Plasmodium falciparum PF3D7_0509100, Structural maintenance of chromosomes protein 4

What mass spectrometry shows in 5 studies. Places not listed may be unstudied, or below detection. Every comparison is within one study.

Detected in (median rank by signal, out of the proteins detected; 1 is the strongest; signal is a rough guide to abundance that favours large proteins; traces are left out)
- stage V gametocytes  #1000 of 2300 (1 study)
- gametocytes  #2000 of 4300 (1 study)
- cultured cells (Plasmodium falciparum with Homo sapiens)  #1600 of 2500 (1 study)
- cultured cells  #2400 of 3800 (2 studies, 2200 to 2500)
- asexual blood stage (Plasmodium falciparum with Homo sapiens)  #3100 of 5900 (1 study)

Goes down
- Plasmodium falciparum parasites in cultured human red blood cells, whole cell lysate | GID1 knockout vs wild type | 1.8-fold (n=5)
- Plasmodium falciparum parasites in cultured human red blood cells, whole cell lysate | GID2 knockout vs wild type | 2.3-fold (n=5)
- Plasmodium falciparum IGP2 gametocytes in cultured human red blood cells | DPL deletion vs wild type, day 6 | 2.1-fold (n=4)
- Plasmodium falciparum IGP2 gametocytes in cultured human red blood cells | DPL deletion vs wild type, day 9 | 2.3-fold (n=4)
- Plasmodium falciparum IGP2 gametocytes in cultured human red blood cells | DPL deletion vs wild type, day 12 | 3.4-fold (n=4)